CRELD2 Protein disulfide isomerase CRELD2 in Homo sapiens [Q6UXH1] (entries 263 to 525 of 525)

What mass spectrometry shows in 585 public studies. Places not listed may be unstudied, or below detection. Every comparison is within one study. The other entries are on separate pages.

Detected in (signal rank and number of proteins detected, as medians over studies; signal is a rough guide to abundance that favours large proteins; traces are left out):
* HFF-1 cells (Homo sapiens with Human betaherpesvirus 5)	no. 3200 of 5100 (1 study)
* MDA-MB-231 cells	no. 3600 of 6700 (10 studies, middle half 3400 to 4800)
* MDA-MB-415 cells	no. 2800 of 4000 (1 study)
* microglia	no. 3800 of 7200 (1 study)
* HCT116 cells	no. 3500 of 6300 (19 studies, middle half 3000 to 4000)
* MCF10A cells	no. 3800 of 7300 (4 studies, 3500 to 5100)
* HepG2 cells	no. 3900 of 7400 (14 studies, middle half 2800 to 4800)
* astrocytes	no. 3400 of 5600 (1 study)
* MM6 cells	no. 3500 of 5900 (1 study)
* nasal epithelium ALI culture	no. 2900 of 4300 (1 study)
* WM239A cells	no. 3800 of 7200 (1 study)
* 293T cells (Homo sapiens with Severe acute respiratory syndrome coronavirus 2)	no. 3900 of 7600 (1 study)
* Capan-2 cells	no. 3200 of 4900 (1 study)
* A549 cells	no. 4000 of 7700 (10 studies, middle half 3500 to 4300)
* KM12 cells	no. 2900 of 4300 (1 study)
* SD-1 cells	no. 3400 of 5700 (1 study)
* temporal artery	no. 2900 of 4200 (1 study)
* MD55A3 cells	no. 4000 of 7700 (1 study)
* AML cells	no. 3600 of 6300 (2 studies, 2900 to 4300)
* pancreatic neuroendocrine neoplasm	no. 3800 of 7000 (1 study)
* leukemic stem/progenitor cells	no. 4100 of 7800 (1 study)
* cortical organoids	no. 3200 of 4900 (1 study)
* colorectal cancer organoids	no. 3700 of 6400 (1 study)
* HEK293T cells	no. 3700 of 6400 (19 studies, middle half 2900 to 4000)
* MCF7 and T47D cells	no. 4000 of 7400 (1 study)
* HMy2.C1R cells	no. 4100 of 7700 (1 study)
* LPS141 cells	no. 3800 of 6600 (1 study)
* SKM-1 cells	no. 3600 of 6000 (1 study)
* SK-N-BE(2) cells	no. 3800 of 6800 (2 studies, 3500 to 4100)
* liver sinusoidal endothelial cells	no. 3800 of 6800 (1 study)
* iPSC-derived myoblasts	no. 3500 of 5700 (1 study)
* Ishikawa cells	no. 3400 of 5400 (2 studies, 2300 to 4600)
* SW480 cells	no. 4200 of 7900 (5 studies, 1500 to 6100)
* PL-21 cells	no. 3600 of 5700 (1 study)
* RD cells	no. 4200 of 7700 (2 studies, 2800 to 5500)
* THP-1 cells (Homo sapiens with Semliki Forest virus)	no. 3300 of 4900 (1 study)
* SK-MEL-239 cells	no. 3300 of 4700 (1 study)
* GSC456 glioblastoma stem cells	no. 4000 of 7000 (1 study)
* fibroblasts (Homo sapiens with Human betaherpesvirus 5)	no. 4000 of 6900 (1 study)
* VCaP cells	no. 3800 of 6300 (2 studies, 3100 to 4500)
* lung tumor	no. 4000 of 6800 (2 studies, 3700 to 4300)
* cancer-associated fibroblasts	no. 3900 of 6700 (2 studies, 3200 to 4700)
* JJN-3 cells	no. 4400 of 8400 (1 study)
* MFM223 and MDA-MB-231 cells	no. 4000 of 6900 (1 study)
* Jurkat cells	no. 4200 of 7500 (8 studies, middle half 3800 to 4800)
* KG-1 cells	no. 3700 of 6000 (1 study)
* gingival fibroblasts (Homo sapiens with Human alphaherpesvirus 1)	no. 3500 of 5200 (1 study)
* peripheral blood AML blasts	no. 3600 of 5500 (1 study)
* SNU-423 cells	no. 3900 of 6600 (1 study)
* AGS cells	no. 3500 of 5300 (3 studies, 2800 to 3500)
* BT-474 cells	no. 4300 of 8000 (2 studies, 3600 to 5100)
* K562 cells	no. 4200 of 7400 (8 studies, middle half 3300 to 4800)
* neural stem cells	no. 4500 of 8400 (2 studies, 3800 to 5100)
* COR-L24 cells	no. 4500 of 8500 (1 study)
* intestinal epithelial cell monolayers	no. 3600 of 5500 (1 study)
* pancreatic cancer cells	no. 3900 of 6300 (3 studies, 2800 to 5200)
* peripheral blood leukemia cells	no. 3700 of 5500 (1 study)
* NB1 cells	no. 4500 of 8300 (2 studies, 3200 to 5900)
* bone marrow mesenchymal stem cells	no. 4200 of 7100 (1 study)
* OV231 cells	no. 4200 of 7200 (1 study)
* bronchial epithelial cells	no. 3700 of 5500 (1 study)
* urothelial cells (Homo sapiens with BK polyomavirus)	no. 4300 of 7500 (1 study)
* T24 cells	no. 3800 of 5700 (3 studies, 1300 to 5900)
* colon cancer cells	no. 3900 of 6100 (1 study)
* AC16 cells	no. 4000 of 6500 (2 studies, 4000 to 4100)
* SW1463 cells	no. 4700 of 8600 (1 study)
* iPSC-derived microglia	no. 4100 of 6700 (2 studies, 4100 to 4200)
* bronchial epithelial cells (Homo sapiens with Severe acute respiratory syndrome-related coronavirus)	no. 3700 of 5400 (1 study)
* pelvis bone marrow	no. 3700 of 5500 (1 study)
* HEL cells	no. 3800 of 5500 (1 study)
* UT-7 cells	no. 3900 of 5900 (1 study)
* H441 cells	no. 4500 of 7700 (2 studies, 4400 to 4600)
* cerebral organoids	no. 4300 of 7200 (4 studies, 2000 to 4700)
* iPSC-derived neurons	no. 4400 of 7400 (2 studies, 3300 to 5500)
* iPSC-derived macrophages	no. 4300 of 7200 (2 studies, 3700 to 5000)
* embryonic stem cells	no. 4600 of 8100 (4 studies, 4300 to 6200)
* MV4-11 cells	no. 4100 of 6300 (4 studies, 2500 to 6300)
* ovarian tumor	no. 4400 of 7300 (3 studies, 2600 to 5200)
* tumor	no. 4000 of 6200 (1 study)
* peripheral blood mononuclear cells	no. 4100 of 6500 (2 studies, 3900 to 4400)
* NALM-6 cells	no. 4700 of 8100 (1 study)
* KM12SM cells	no. 4300 of 6700 (1 study)
* AsPC-1 cells	no. 4300 of 6700 (1 study)
* urothelial cells	no. 4500 of 7500 (1 study)
* MDA-MB-468 cells	no. 5500 of 11000 (1 study)
* enteroids	no. 4200 of 6300 (1 study)
* granulosa cells	no. 4000 of 5700 (1 study)
* synovial membrane	no. 4400 of 7000 (1 study)
* cardiac organoids	no. 4300 of 6600 (1 study)
* LS1034 cells	no. 4700 of 7900 (1 study)
* HCCLM3 cells	no. 4000 of 5800 (1 study)
* dermal microvascular endothelial cells	no. 4300 of 6700 (2 studies, 4200 to 4500)
* HEK293 Flp-In cells	no. 4900 of 8400 (1 study)
* CD4+ T cells	no. 4700 of 7700 (2 studies, 4400 to 4900)
* A549-hACE2 cells	no. 4400 of 6700 (1 study)
* induced neurons	no. 4800 of 8100 (2 studies, 4500 to 5100)
* cultured cancer cells	no. 4900 of 8300 (1 study)
* induced hepatocytes	no. 4100 of 5900 (1 study)
* articular chondrocytes	no. 4600 of 7200 (1 study)
* 1321N1 cells	no. 5600 of 11000 (1 study)
* BLM cells	no. 4700 of 7700 (1 study)
* QBI-293 cells	no. 4500 of 7000 (1 study)
* organotypic epidermis	no. 4400 of 6700 (1 study)
* A549-hACE2 cells (Homo sapiens with Severe acute respiratory syndrome coronavirus 2)	no. 4400 of 6700 (1 study)
* LM2 cells	no. 4600 of 7400 (1 study)
* Ramos cells	no. 4400 of 6700 (2 studies, 4400 to 4500)
* osteosarcoma cells	no. 4600 of 7100 (1 study)
* PEO1 cells	no. 4300 of 6300 (1 study)
* DAOY cells	no. 4600 of 7000 (1 study)
* giant cell tumor of bone cells	no. 4600 of 7000 (1 study)
* HT-29 cells	no. 4700 of 7500 (3 studies, 3200 to 5600)
* LNCaP AI cells	no. 4600 of 6700 (1 study)
* prostate cancer organoids	no. 4700 of 7100 (1 study)
* placenta barrier model	no. 4700 of 7000 (1 study)
* mobilized peripheral blood CD34+ cells	no. 5100 of 8300 (1 study)
* iPSC-derived cardiac cells	no. 4700 of 6800 (1 study)
* medulloblastoma	no. 4800 of 7200 (1 study)
* MEL202 R625G-DEG cells	no. 5100 of 7900 (1 study)
* BT-20 cells	no. 5200 of 8100 (1 study)
* CD34+ hematopoietic stem/progenitor cells	no. 4900 of 7000 (1 study)
* KYSE-270 cells	no. 5500 of 8300 (1 study)
* HaCaT cells	no. 5800 of 8400 (3 studies, 3500 to 6000)

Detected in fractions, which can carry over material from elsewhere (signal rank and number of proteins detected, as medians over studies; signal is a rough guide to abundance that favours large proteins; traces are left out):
* neuroblastoma xenograft, plasma membrane	no. 1000 of 4400 (1 study)
* plasma cells, cell surface	no. 1000 of 3500 (1 study)

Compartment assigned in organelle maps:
* endoplasmic reticulum	Flp-In 293 cells, MRC-5 cells, HFFF2 cells, fibroblasts, U2OS cells, liver, HEK293 cells, SGBS adipocytes, THP-1 cells, iNeurons, A549 cells

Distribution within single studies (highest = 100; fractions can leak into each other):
* HCC1569 cells 100, SK-BR-3 cells 59, HCC70 cells 59, HCC1187 cells 52, down to MCF7 cells 27
* foreskin fibroblasts 100, embryoid bodies 60, induced pluripotent stem cells 41
* foreskin fibroblasts 100, embryonic stem cells 63, embryoid bodies 53
* HL-60 cells 100, OCI-AML3 cells 96, THP-1 cells 84, U-937 cells 68, down to HEL92.1.7 cells 12
* SK-MEL-3 cells 100, SH-4 cells 89, RPMI-7951 cells 86, G-361 cells 64, down to SK-MEL-1 cells 44
* TALL-104 cells 100, SUP-B15 cells 66, TANOUE cells 66, Kasumi-2 cells 64, down to RPMI-8402 cells 16
* TT cells 100, SU.86.86 cells 93, COR-L24 cells 38, KYSE-270 cells 17
* U2OS cells 100, RPE1 cells 75, HCT116 cells 64, HEK293T cells 50
* SNU-387 cells 100, PLC/PRF/5 cells 83, Huh7 cells 80, Hep3B cells 68, down to HuH-1 cells 21
* NCI-H2030 cells 100, A431 cells 91, NCI-H1975 cells 70, MCF7 cells 61, down to SK-MEL-2 cells 18
* cancer-associated fibroblasts culture medium 100, colorectal cancer cell lines culture medium 77, lung cancer cell lines culture medium 53, pancreatic cancer cell lines culture medium 47
* SW1990 cells 100, HPAC cells 45, MIA PaCa-2 cells 34, AsPC-1 cells 25, down to PANC-1 cells 10
* SNU-387 cells 100, PLC/PRF/5 cells 84, Huh7 cells 81, Hep3B cells 68, down to HuH-1 cells 21
* NCI-H1437 cells culture medium 100, NCI-H1975 cells culture medium 54, NCI-H23 cells culture medium 47
* KURAMOCHI cells 100, OVSAHO cells 52, CaOV3 cells 40, IGROV1 cells 29, down to A2780 cells 14
* fractions of neural stem cells: cytosol 100, whole 92, nucleus 29

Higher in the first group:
* human 1BR3-hTERT immortalized fibroblasts | 6 Gy irradiation (48 h) vs untreated, in PBRM1 knockout cells | 1.3-fold (n=2)
* human 22Rv1 prostate cancer cells vs human RWPE-1 benign prostate epithelial cells | 22Rv1 prostate cancer cells vs benign RWPE-1 cells, both in MEM | 12-fold (n=3)
* human A375 melanoma cells | tunicamycin vs untreated, in parental cells | quantified only in parental tunicamycin (n=3, technical repeats)
* human A375 melanoma cells | gemcitabine (20 nM, 24 h) vs untreated | 2.2-fold (n=3)
* human A673 Ewing sarcoma cells with doxycycline-inducible EWSR1-FLI1 shRNA | doxycycline-induced EWSR1-FLI1 knockdown vs untreated | 2.2-fold (n=3)
* conditioned medium of human adipocytes differentiated in culture from adipose-derived stem cells | HSL siRNA knockdown vs control GFP siRNA | 1.5-fold (n=8)
* primary B cells isolated from human peripheral blood and cultured | EBV infection (4 days) vs uninfected | 1.5-fold (n=3)
* primary B cells isolated from human peripheral blood and cultured | EBV infection (7 days) vs uninfected | 2.2-fold (n=3)
* primary B cells isolated from human peripheral blood and cultured | EBV infection (14 days) vs uninfected | 3.2-fold (n=3)
* primary B cells isolated from human peripheral blood and cultured | EBV infection (28 days) vs uninfected | 4-fold (n=3)
* human BT-549 breast cancer cells vs human MCF-10A breast epithelial cells | BT-549 triple-negative breast cancer cells vs non-tumorigenic MCF-10A cells | 2.1-fold (n=9)
* cultured human cells (FamC set) | Torin plus ATR inhibitor vs Torin alone | 1.4-fold (n=4)
* human neocortex-derived neuroepithelial stem cell cultures | 90 days of differentiation vs undifferentiated stem cells | 2-fold (n=3)
* embryoid bodies differentiated from human hi12 iPSCs vs human hi12 induced pluripotent stem cells | embryoid bodies vs iPSCs | 1.3-fold (n=3)
* human H460 lung cancer cells | TM9SF2 knockdown vs non-targeting shRNA control | 1.7-fold (n=3)
* human HCT-116 colon cancer cells | CB093 (24 h) vs DMSO | 1.6-fold (n=4)
* human Flp-In T-REx HEK293 cells inducibly expressing V5-FLAG-tagged GCase or empty vector | E326K GCase overexpression vs empty vector | 3.2-fold (n=2)
* human Flp-In T-REx HEK293 cells inducibly expressing V5-FLAG-tagged GCase or empty vector | L444P GCase overexpression vs empty vector | 2.2-fold (n=2)
* human HEK293T cells | chronic heat stress 39 °C for 4 days vs 37 °C, wild type | 1.5-fold (n=3)
* human HEK293T cells | chronic heat stress 39 °C for 4 days vs 37 °C, Hsp90α knockout | 1.8-fold (n=3)
* CD34-positive hematopoietic stem cells from mobilized peripheral blood of healthy donors, expanded in vitro | 14 days on 2D polystyrene vs day 0 | 2.5-fold (n=4)
* CD34-positive hematopoietic stem cells from mobilized peripheral blood of healthy donors, expanded in vitro | 14 days on 3D PDMS scaffolds vs day 0 | 2.6-fold (n=4)
* human HL-60 acute myeloid leukemia cells | venetoclax-azacitidine resistant subline vs parental | 1.5-fold (n=4)
* human HT-1080 fibrosarcoma cells | RSL3 vs vehicle (DMSO) | 1.3-fold (n=3)
* human Huh7 hepatoma cells | SARS-CoV infection (48 h) vs mock | 1.5-fold (n=3)
* ileal biopsies from patients with Crohn's disease | ulcer edge vs paired non-involved tissue | 1.6-fold (n=8)
* H9 human embryonic stem cells differentiating into induced neurons by NGN2 induction | day 4 vs day 0 of neuronal differentiation | 1.3-fold (n=2)
* H9 human embryonic stem cells differentiating into induced neurons by NGN2 induction | day 6 vs day 0 of neuronal differentiation | 1.4-fold (n=2)
* H9 human embryonic stem cells differentiating into induced neurons by NGN2 induction | day 8 vs day 0 of neuronal differentiation | 1.5-fold (n=2)
* H9 human embryonic stem cells differentiating into induced neurons by NGN2 induction | day 10 vs day 0 of neuronal differentiation | 1.5-fold (n=2)
* H9 human embryonic stem cells differentiating into induced neurons by NGN2 induction | day 12 vs day 0 of neuronal differentiation | 1.5-fold (n=2)
* human induced pluripotent stem cells differentiated into keratinocytes in culture | passage 0 vs day 17 of differentiation | 1.7-fold (n=5)
* human Ff-I01 iPSCs differentiated into hepatocyte-like cells in 2D culture | day 4 of differentiation vs day 0 iPSCs | 2.1-fold (n=2)
* human Ff-I01 iPSCs differentiated into hepatocyte-like cells in 2D culture | day 7 of differentiation vs day 0 iPSCs | 3.4-fold (n=3)
* human Ff-I01 iPSCs differentiated into hepatocyte-like cells in 2D culture | day 9 of differentiation vs day 0 iPSCs | 2.3-fold (n=3)
* human Ff-I01 iPSCs differentiated into hepatocyte-like cells in 2D culture | day 11 of differentiation vs day 0 iPSCs | 2.8-fold (n=3); this study has 3 more such comparisons
* human JeKo-1 mantle cell lymphoma cells with CRISPR activation | CTL019 CAR-T cells (3 days) vs no CAR-T cells, non-targeting control | quantified only in control + CAR-T (n=3)
* human JMSU1 bladder cancer cells | erdafitinib-resistant vs parental | 1.5-fold (n=3)
* human K029A melanoma cells | pitavastatin (24 h) vs DMSO, in BRAF-inhibitor resistant cells | 1.4-fold (n=3)
* immortalized human KM155C25 skeletal muscle satellite cells | differentiation day 3 (72 h) vs proliferating myoblasts (day -1) | 1.6-fold (n=3)
* immortalized human KM155C25 skeletal muscle satellite cells | differentiation day 4 (96 h) vs proliferating myoblasts (day -1) | 2-fold (n=3)
* human LNCaP prostate cancer cells vs human RWPE-1 benign prostate epithelial cells | LNCaP prostate cancer cells vs benign RWPE-1 cells, both in MEM | 3-fold (n=3)
* lung tissue of non-small cell lung cancer patients | lung tumor vs normal tumor-adjacent tissue | 2.3-fold (n=25)
* human MCF-7 breast cancer cells FACS-sorted from 3D spheroids | co-culture with neural progenitor cells vs spheroids alone | 2.8-fold (n=4)
* human MCF7 breast cancer cells | STARD7 shRNA knockdown vs control shRNA | 1.8-fold (n=3)
* human MDA-MB-231 breast cancer cells | palbociclib (7 days) vs DMSO, in serum-containing medium | 1.6-fold (n=2)
* human MDA-MB-231 breast cancer cells | palbociclib (7 days) vs DMSO, serum-free medium for the last 24 h | 1.5-fold (n=3)
* human MM.1S multiple myeloma cells | E14 (1 µM, 18 h) vs DMSO | 1.9-fold (n=4)
* conditioned medium of immortalized Duchenne muscular dystrophy human myotubes | TGFb1 (20 ng/ml, 5 h) vs untreated, both with control siRNA | 5.1-fold (n=3)
* conditioned medium of immortalized Duchenne muscular dystrophy human myotubes | TGFb1 (20 ng/ml, 5 h) vs untreated, both with SETDB1 knockdown | 4.1-fold (n=3)
* human NCI-H510 small cell lung cancer cells with doxycycline-inducible ONECUT2 | ONECUT2 induction with doxycycline vs uninduced | 1.8-fold (n=4)
* human OCI-Ly18 diffuse large B cell lymphoma cells | DOT1L inhibitor plus EZH2 inhibitor vs DMSO | 1.9-fold (n=4)
* human pancreatic ductal adenocarcinoma cells | JWJ-01-306 (5 days) vs DMSO | 1.6-fold (n=3)
* pancreatic cells differentiated in vitro from human embryonic stem cell line HUES8 | day 59 duct-like organoids vs day 13 pancreatic progenitors | 2.4-fold (n=3)
* human PaTu-8988T pancreatic cancer cells | 5 uM brequinar (24 h) vs DMSO | 1.9-fold (n=3)
* human PC3 prostate cancer cells vs human RWPE-1 benign prostate epithelial cells | PC3 prostate cancer cells vs benign RWPE-1 cells, both in MEM | 2.2-fold (n=3)
* human ReNcell neural stem cells differentiated into neurons | day 8 vs day 0 of neuronal induction, 2D culture | 1.7-fold (n=2)
* human ReNcell neural stem cells differentiated into neurons | day 18 vs day 0 of neuronal induction, 2D culture | 1.5-fold (n=2)
* in vitro differentiated human SGBS adipocytes | 10 µM TBBPS vs DMSO (8 days) | 1.5-fold (n=4)
* human SH-SY5Y neuroblastoma cells | retinoic acid in 10% FBS for 6 days vs undifferentiated | 3.3-fold (n=3)
* human SH-SY5Y neuroblastoma cells | retinoic acid then retinoic acid plus TPA in 10% FBS for 6 days vs undifferentiated | 3.9-fold (n=3)
* human SH-SY5Y neuroblastoma cells | retinoic acid in 3% FBS for 6 days vs undifferentiated | 2.8-fold (n=3)
* human SH-SY5Y neuroblastoma cells | retinoic acid then retinoic acid plus TPA in 3% FBS for 6 days vs undifferentiated | 3.4-fold (n=3)
* human SK-MEL-239 BRAF V600E melanoma cells | KSR1 knockout vs parental | 2.4-fold (n=3)
* human SKOV3-IP1 ovarian cancer cells | 500 nM decitabine vs untreated | 1.8-fold (n=3)
* patient-derived SU-DIPGXIII diffuse midline glioma cells | FB23-2 (8 µM, 24 h) vs DMSO | quantified only in FB23-2 (n=3)
* undifferentiated human THP-1 monocytic cells | 20 nm ammonium gold nanoparticles (15 µg/mL, 24 h) vs untreated | 1.5-fold (n=3)
* PMA-differentiated human THP-1 macrophages | MVA infection (12 h) vs mock-infected (12 h) | 1.6-fold (n=2)
* PMA-differentiated human THP-1 macrophages | MVA infection with cytosine arabinoside (12 h) vs mock-infected (12 h) | 1.7-fold (n=2)
* human VCaP prostate cancer cells after 2 days in hormone-deprived medium | 1 nM R1881 for 14 h vs DMSO | 2.1-fold (n=3)
* human VCaP prostate cancer cells after 2 days in hormone-deprived medium | 1 nM R1881 for 28 h vs DMSO | 2.8-fold (n=3)
* human WERI-RB1 retinoblastoma cells | etoposide-resistant WERI-ETOR vs parental WERI-RB1 | 1.8-fold (n=5)

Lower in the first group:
* cultured human cells (FamC set) | Torin vs DMSO | 1.5-fold (n=4)
* microdissected parenchymal regions of pancreas from pancreatic ductal adenocarcinoma patients | neoplastic parenchyma vs histologically healthy acinar parenchyma | 3.5-fold (n=9)
* human HEK293 cells grown on glucose medium | Orf9b expression vs mock, in TOM70 knockdown cells | quantified only in TOM70 KD mock (n=4)
* induced hepatocytes differentiated from human iPSCs in culture vs human induced pluripotent stem cells | induced hepatocytes vs iPSCs, both control | 3.1-fold (n=5)
* human iPSC-derived cells carrying doxycycline-inducible NGN2, cultured feeder-free | day 14 of neuronal induction vs undifferentiated iPSCs | 1.6-fold (n=3)
* human induced pluripotent stem cells 201B7 vs human dermal fibroblasts HDF1388 in culture | iPSC 201B7 vs parental dermal fibroblasts | quantified only in Fibroblasts (n=3)
* human KOLF2.1J iPSCs differentiated into neurons in culture | day 7 of neuronal differentiation vs undifferentiated iPSCs | 3.8-fold (n=5)
* human KOLF2.1J iPSCs differentiated into neurons in culture | day 10 of neuronal differentiation vs undifferentiated iPSCs | 3.7-fold (n=5)
* human KOLF2.1J iPSCs differentiated into neurons in culture | day 14 of neuronal differentiation vs undifferentiated iPSCs | 7.3-fold (n=5)
* human KOLF2.1J iPSCs differentiated into neurons in culture | day 21 of neuronal differentiation vs undifferentiated iPSCs | 10-fold (n=5)
* human jejunal enteroids derived from adult stem cells | apical-out suspension culture vs Matrigel culture, both in differentiation medium for 6 days | 2.3-fold (n=4)
* human K029A melanoma cells | chronic BRAF-inhibitor resistant vs parental, both DMSO-treated | 1.9-fold (n=3)
* human LM3 hepatocellular carcinoma cells | MALAT1 knockdown vs negative control | quantified only in control (n=3)
* human MCF7 breast cancer cells | long-term estrogen-deprived (LTED) vs parental, both serum-starved and unstimulated | 1.8-fold (n=3)
* human MCF7 breast cancer cells | long-term estrogen-deprived (LTED) cells in their own estrogen-free medium vs parental cells in normal medium | 1.9-fold (n=3)
* human MCF7 breast cancer cells | tamoxifen-resistant (TAMR) cells with 4-hydroxytamoxifen vs parental cells in normal medium | 2-fold (n=3)
* human MCF7 breast cancer cells | long-term estrogen deprivation vs parental regular medium | 2.4-fold (n=3)
* human MDA-MB-231 triple-negative breast cancer cells | TR-57 (150 nM, 48 h) vs DMSO vehicle | 1.6-fold (n=11)
* human MDA-MB-231 breast cancer cells vs human MCF-10A breast epithelial cells | MDA-MB-231 triple-negative breast cancer cells vs non-tumorigenic MCF-10A cells | 3.8-fold (n=9)
* formalin-fixed paraffin-embedded pancreas tissue from people | acinar cell carcinoma vs normal | 9.3-fold (n=9)
* formalin-fixed paraffin-embedded pancreas tissue from people | pancreatic ductal adenocarcinoma vs normal | 7.8-fold (n=9)
* human induced pluripotent stem cell-derived retinal pigment epithelium monolayers | 48 h after enzymatic dissociation vs undissociated monolayer | 1.3-fold (n=3)
* human RPE1 cells arrested in G1 with palbociclib | enlarged cells vs contact-inhibited cells, both in palbociclib for 6 days | 1.5-fold (n=3)
* full-thickness skin biopsies from leg wounds of healthy older adults | 2 days after wounding vs 1 day after wounding | 1.6-fold (n=14)
* full-thickness skin biopsies from leg wounds of healthy older adults | 7 days after wounding vs 1 day after wounding | 1.4-fold (n=14)
* syncytiotrophoblasts differentiated in culture from human trophoblast stem cells | BAP1 overexpression vs control, after syncytiotrophoblast differentiation | 1.6-fold (n=3)
* human U-2 OS osteosarcoma cells | 32 °C vs 37 °C in non-silencing control cells | 1.7-fold (n=4)
* human U-2 OS osteosarcoma cells | 32 °C vs 37 °C in CPSF6 knockdown cells | 1.7-fold (n=4)
* human UM-Chor1 chordoma cells expressing Cas9 | TBXT-inhibiting DARPin D4 vs control DARPin E3_5, both with non-targeting sgRNA | 4.7-fold (n=3)

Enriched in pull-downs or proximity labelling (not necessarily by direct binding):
* GlcNAz click-chemistry pull-downs from human HEK293T cells | GlcNAz labeling vs no GlcNAz | 7.1-fold (n=3)
* streptavidin pull-downs of biotinylated proteins from human HEK293T cells transiently expressing APEX2 fusion proteins | GPER1-APEX2 proximity labelling vs APEX2-NES control | quantified only in GPER1-APEX2 (n=3)
* streptavidin pull-downs of biotinylated proteins from human HEK293T cells transiently expressing APEX2 fusion proteins | GPER1-APEX2 with estradiol vs APEX2-NES control | quantified only in GPER1-APEX2 + E2 (n=3)
* human HEK293T cells expressing EMC3-mScarlet epitope-tag constructs | ER-tag anti-HA IP vs control-tag IP | quantified only in ER IP (n=3)

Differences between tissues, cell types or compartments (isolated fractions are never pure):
* Homo sapiens | blood outgrowth endothelial cells vs umbilical vein endothelial cells, both untreated | 1.7-fold higher (n=3)
* Homo sapiens | cancer-associated fibroblasts vs cancer cell lines | 2.8-fold higher (n=3)
* Homo sapiens CD4+ T cells | membrane/organelle fraction vs cytosol, resting cells | 4.2-fold higher (n=3)
* Homo sapiens | fibroblasts vs iPSCs | 2.2-fold higher (n=3)
* Homo sapiens | foreskin fibroblasts vs H9 embryonic stem cells | 2-fold higher (n=3)
* Homo sapiens | foreskin fibroblasts vs HS980 embryonic stem cells | 1.6-fold higher (n=3)
* Homo sapiens | immortalized HCMEC/D3 cells vs primary HBMVEC | 1.5-fold lower (n=3)
* Homo sapiens | HCT116 vs HCT15 cells, both with BSA vehicle | 1.7-fold lower (n=6)
* Homo sapiens | hiPS cells vs HEK293 cells, both carrying inducible KRAB-dCas9 | 10-fold higher (n=3)
* Homo sapiens | KURAMOCHI vs OVSAHO cells | 1.9-fold higher (n=6)
* Homo sapiens | KURAMOCHI vs CAOV3 cells | 2.5-fold higher (n=6)
* Homo sapiens | liver sinusoidal endothelial cells vs hepatocytes | 4.2-fold lower (n=3)
* Homo sapiens | low-density vs normal-density neutrophils, both from G-CSF-treated donors | 2.4-fold higher (n=6)
* human neural stem cells | nucleus vs whole cell input | 3.2-fold lower (n=4)
* human neural stem cells | nucleus vs cytosol | 3.5-fold lower (n=4)
* Homo sapiens | ductal organoids vs exocrine tissue | 8-fold lower (n=2)

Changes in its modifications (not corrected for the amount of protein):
* S70 phosphorylation (Q6UXH1): human OVCAR5 ovarian cancer cells | cisplatin for 24 h vs untreated, V5-CT45 cells | 1.5-fold lower (n=4)